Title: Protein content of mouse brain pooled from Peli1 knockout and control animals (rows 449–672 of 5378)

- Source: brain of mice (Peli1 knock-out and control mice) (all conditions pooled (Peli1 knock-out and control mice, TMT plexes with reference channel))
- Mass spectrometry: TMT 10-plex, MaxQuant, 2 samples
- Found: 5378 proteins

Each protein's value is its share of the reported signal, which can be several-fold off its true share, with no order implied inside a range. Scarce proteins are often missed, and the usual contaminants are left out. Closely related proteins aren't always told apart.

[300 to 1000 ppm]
gene name	protein
Aak1	AP2-associated protein kinase 1
Aars1	Alanine--tRNA ligase, cytoplasmic
Ahcy	Adenosylhomocysteinase
Ap1b1	AP-1 complex subunit beta-1
Ap3b2	AP-3 complex subunit beta-2
Atp5f1e	ATP synthase F(1) complex subunit epsilon, mitochondrial
Cacna2d1	Voltage-dependent calcium channel subunit alpha-2/delta-1
Calb1	Calbindin
Cdc42	Cell division control protein 42 homolog
Cplx2	Complexin-2
Cpne6	Copine-6
Ctnnb1	Catenin beta-1
Ddah1	N(G),N(G)-dimethylarginine dimethylaminohydrolase 1
Ddx5	Probable ATP-dependent RNA helicase DDX5
Dnajc5	DnaJ homolog subfamily C member 5
Dnm3	Dynamin-3
Dpysl4	Dihydropyrimidinase-related protein 4
Fabp3	Fatty acid-binding protein, heart
Glod4	Glyoxalase domain-containing protein 4
Hnrnpa1	Heterogeneous nuclear ribonucleoprotein A1
Idh1	Isocitrate dehydrogenase [NADP] cytoplasmic
Itpr1	Inositol 1,4,5-trisphosphate-gated calcium channel ITPR1
Kif5c	Kinesin heavy chain isoform 5C
Lrpprc	Leucine-rich PPR motif-containing protein, mitochondrial
Me3	NADP-dependent malic enzyme, mitochondrial
Ndufa8	NADH dehydrogenase [ubiquinone] 1 alpha subcomplex subunit 8
Ndufb10	NADH dehydrogenase [ubiquinone] 1 beta subcomplex subunit 10
Ndufs7	NADH dehydrogenase [ubiquinone] iron-sulfur protein 7, mitochondrial
Negr1	Neuronal growth regulator 1
Ola1	Obg-like ATPase 1
Pde1b	Dual specificity calcium/calmodulin-dependent 3',5'-cyclic nucleotide phosphodiesterase 1B
Pdxp	Chronophin
Phyhip	Phytanoyl-CoA hydroxylase-interacting protein
Pi4ka	Phosphatidylinositol 4-kinase alpha
Ppp1r7	Protein phosphatase 1 regulatory subunit 7
Qdpr	Dihydropteridine reductase
Rpl4	Large ribosomal subunit protein uL4
Rps2	Small ribosomal subunit protein uS5
Slc4a4	Electrogenic sodium bicarbonate cotransporter 1
Synpo	Synaptopodin
Vat1l	Synaptic vesicle membrane protein VAT-1 homolog-like

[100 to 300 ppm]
gene	protein
Ablim1	Actin-binding LIM protein 1
Actr1b	Beta-centractin
Akap5	A-kinase anchor protein 5
Akr1a1	Aldo-keto reductase family 1 member A1
Alcam	CD166 antigen
Aldh1a1	Aldehyde dehydrogenase 1A1
Aldh6a1	Methylmalonate-semialdehyde/malonate-semialdehyde dehydrogenase [acylating], mitochondrial
Apoe	Apolipoprotein E
Arhgap1	Rho GTPase-activating protein 1
Arl8a	ADP-ribosylation factor-like protein 8A
Atl1	Atlastin-1
Atp1b3	Sodium/potassium-transporting ATPase subunit beta-3
Atp2b4	Plasma membrane calcium-transporting ATPase 4
Atp5mf	ATP synthase F(0) complex subunit f, mitochondrial
Atp5mg	ATP synthase F(0) complex subunit g, mitochondrial
Atp6v1g2	V-type proton ATPase subunit G 2
Atp8a1	Phospholipid-transporting ATPase IA
Auh	Methylglutaconyl-CoA hydratase, mitochondrial
Bphl	Serine hydrolase BPHL
C1qbp	Complement component 1 Q subcomponent-binding protein, mitochondrial
Cadm3	Cell adhesion molecule 3
Capzb	F-actin-capping protein subunit beta
Cdk5	Cyclin-dependent kinase 5
Ckap5	Cytoskeleton-associated protein 5
Clasp2	CLIP-associating protein 2
Cntnap1	Contactin-associated protein 1
Cops4	COP9 signalosome complex subunit 4
Coro2b	Coronin-2B
Cox6a1	Cytochrome c oxidase subunit 6A1, mitochondrial
Cox7c	Cytochrome c oxidase subunit 7C, mitochondrial
Ctbp1	C-terminal-binding protein 1
Ctsd	Cathepsin D
Cttn	Src substrate cortactin
Dars1	Aspartate--tRNA ligase, cytoplasmic
Ddb1	DNA damage-binding protein 1
Ddx39b	Spliceosome RNA helicase Ddx39b
Ddx3x/D1Pas1	ATP-dependent RNA helicase DDX3X
Diras2	GTP-binding protein Di-Ras2
Dnaja2	DnaJ homolog subfamily A member 2
Dnajc6	Auxilin
Dpp10	Inactive dipeptidyl peptidase 10
Dpysl3	Dihydropyrimidinase-related protein 3
Dynll1	Dynein light chain 1, cytoplasmic
Echs1	Enoyl-CoA hydratase, mitochondrial
Eef1b	Elongation factor 1-beta
Eif4h	Eukaryotic translation initiation factor 4H
Eif5a	Eukaryotic translation initiation factor 5A-1
Epb41l2	Band 4.1-like protein 2
Erc2	ERC protein 2
Etfa	Electron transfer flavoprotein subunit alpha, mitochondrial
Ezr	Ezrin
Fabp5	Fatty acid-binding protein 5
Fkbp1a	Peptidyl-prolyl cis-trans isomerase FKBP1A
Fth1	Ferritin heavy chain
Gad1	Glutamate decarboxylase 1
Gad2	Glutamate decarboxylase 2
Ganab	Neutral alpha-glucosidase AB
Gmfb	Glia maturation factor beta
Gna11	Guanine nucleotide-binding protein subunit alpha-11
Gnai2	Guanine nucleotide-binding protein G(i) subunit alpha-2
Gnaq	Guanine nucleotide-binding protein G(q) subunit alpha
Gnas	Guanine nucleotide-binding protein G(s) subunit alpha isoforms short
Gng3	Guanine nucleotide-binding protein G(I)/G(S)/G(O) subunit gamma-3
Gng7	Guanine nucleotide-binding protein G(I)/G(S)/G(O) subunit gamma-7
Gpd1	Glycerol-3-phosphate dehydrogenase [NAD(+)], cytoplasmic
Gphn	Gephyrin
Grm3	Metabotropic glutamate receptor 3
H1-0	Histone H1.0
H2az2/H2az1	Histone H2A.V
Hadha	Trifunctional enzyme subunit alpha, mitochondrial
Hadhb	Trifunctional enzyme subunit beta, mitochondrial
Hmgb1	High mobility group protein B1
Hnrnpa0	Heterogeneous nuclear ribonucleoprotein A0
Hnrnph1	Heterogeneous nuclear ribonucleoprotein H
Hnrnpl	Heterogeneous nuclear ribonucleoprotein L
Hyou1	Hypoxia up-regulated protein 1
Icam5	Intercellular adhesion molecule 5
Idh2	Isocitrate dehydrogenase [NADP], mitochondrial
Igsf8	Immunoglobulin superfamily member 8
Impa1	Inositol monophosphatase 1
Iqsec1	IQ motif and SEC7 domain-containing protein 1
Itpa	Inosine triphosphate pyrophosphatase
Itpka	Inositol-trisphosphate 3-kinase A
L1cam	Neural cell adhesion molecule L1
Lancl2	LanC-like protein 2
Lmna	Prelamin-A/C
Lmnb1	Lamin-B1
Lrp1	Prolow-density lipoprotein receptor-related protein 1
Lsamp	Limbic system-associated membrane protein
Lta4h	Leukotriene A-4 hydrolase
Macroh2a1	Core histone macro-H2A.1
Mag	Myelin-associated glycoprotein
Maob	Amine oxidase [flavin-containing] B
Myl12b	Myosin regulatory light chain 12B
Napa	Alpha-soluble NSF attachment protein
Nars1	Asparagine--tRNA ligase, cytoplasmic
Ncam2	Neural cell adhesion molecule 2
Ndufa12	NADH dehydrogenase [ubiquinone] 1 alpha subcomplex subunit 12
Ndufa13	NADH dehydrogenase [ubiquinone] 1 alpha subcomplex subunit 13
Ndufa5	NADH dehydrogenase [ubiquinone] 1 alpha subcomplex subunit 5
Ndufa6	NADH dehydrogenase [ubiquinone] 1 alpha subcomplex subunit 6
Ndufb5	NADH dehydrogenase [ubiquinone] 1 beta subcomplex subunit 5, mitochondrial
Ndufs4	NADH dehydrogenase [ubiquinone] iron-sulfur protein 4, mitochondrial
Ndufs5	NADH dehydrogenase [ubiquinone] iron-sulfur protein 5
Nectin1	Nectin-1
Ngef	Ephexin-1
Nipsnap2	Protein NipSnap homolog 2
Nrcam	Neuronal cell adhesion molecule
Nrxn3	Neurexin-3
Omg	Oligodendrocyte-myelin glycoprotein
Pabpc1	Polyadenylate-binding protein 1
Pcbp2	Poly(rC)-binding protein 2
Pcmt1	Protein-L-isoaspartate(D-aspartate) O-methyltransferase
Pcsk1n	ProSAAS
Pdcd6ip	Programmed cell death 6-interacting protein
Pdxk	Pyridoxal kinase
Pea15	Astrocytic phosphoprotein PEA-15
Pgd	6-phosphogluconate dehydrogenase, decarboxylating
Pgrmc1	Membrane-associated progesterone receptor component 1
Phgdh	D-3-phosphoglycerate dehydrogenase
Phyhipl	Phytanoyl-CoA hydroxylase-interacting protein-like
Pip4k2b	Phosphatidylinositol 5-phosphate 4-kinase type-2 beta
Ppa1	Inorganic pyrophosphatase
Ppfia3	Liprin-alpha-3
Ppid	Peptidyl-prolyl cis-trans isomerase D
Ppp2r2a	Serine/threonine-protein phosphatase 2A 55 kDa regulatory subunit B alpha isoform
Ppp3cb	Serine/threonine-protein phosphatase 2B catalytic subunit beta isoform
Ppp5c	Serine/threonine-protein phosphatase 5
Prps1	Ribose-phosphate pyrophosphokinase 1
Psat1	Phosphoserine aminotransferase
Psd3	PH and SEC7 domain-containing protein 3
Psma1	Proteasome subunit alpha type-1
Psma4	Proteasome subunit alpha type-4
Psmb5	Proteasome subunit beta type-5
Psmc2	26S proteasome regulatory subunit 7
Psmc4	26S proteasome regulatory subunit 6B
Psmc5	26S proteasome regulatory subunit 8
Psmd6	26S proteasome non-ATPase regulatory subunit 6
Ptges3	Prostaglandin E synthase 3
Ptk2b	Protein-tyrosine kinase 2-beta
Ptpa	Serine/threonine-protein phosphatase 2A activator
Pygm	Glycogen phosphorylase, muscle form
Rab1b	Ras-related protein Rab-1B
Rab3c	Ras-related protein Rab-3C
Rack1	Small ribosomal subunit protein RACK1
Rgs7	Regulator of G-protein signaling 7
Rhoa	Transforming protein RhoA
Rock2	Rho-associated protein kinase 2
Rph3a	Rabphilin-3A
Rpl5	Large ribosomal subunit protein uL18
Rpl6	Large ribosomal subunit protein eL6
Rpl7	Large ribosomal subunit protein uL30
Rplp0	Large ribosomal subunit protein uL10
Rpn1	Dolichyl-diphosphooligosaccharide--protein glycosyltransferase subunit 1
Rps13	Small ribosomal subunit protein uS15
Rps14	Small ribosomal subunit protein uS11
Rps18	Small ribosomal subunit protein uS13
Rps3	Small ribosomal subunit protein uS3
Rpsa	Small ribosomal subunit protein uS2
Rufy3	Protein RUFY3
Ryr2	Ryanodine receptor 2
Sars1	Serine--tRNA ligase, cytoplasmic
Sfpq	Splicing factor, proline- and glutamine-rich
Sfxn5	Sideroflexin-5
Slc17a6	Vesicular glutamate transporter 2
Slc25a18	Mitochondrial glutamate carrier 2
Slc2a3	Solute carrier family 2, facilitated glucose transporter member 3
Slc32a1	Vesicular inhibitory amino acid transporter
Slc4a10	Sodium-driven chloride bicarbonate exchanger
Slc6a1	Sodium- and chloride-dependent GABA transporter 1
Sod1	Superoxide dismutase [Cu-Zn]
Sptb	Spectrin beta chain, erythrocytic
Syncrip	Heterogeneous nuclear ribonucleoprotein Q
Syngr1	Synaptogyrin-1
Syngr3	Synaptogyrin-3
Synm	Synemin
Tln2	Talin-2
Tpm3	Tropomyosin alpha-3 chain
Tpp2	Tripeptidyl-peptidase 2
Trim2	Tripartite motif-containing protein 2
Ube2l3	Ubiquitin-conjugating enzyme E2 L3
Ugp2	UTP--glucose-1-phosphate uridylyltransferase
Usp9x	Ubiquitin carboxyl-terminal hydrolase 9X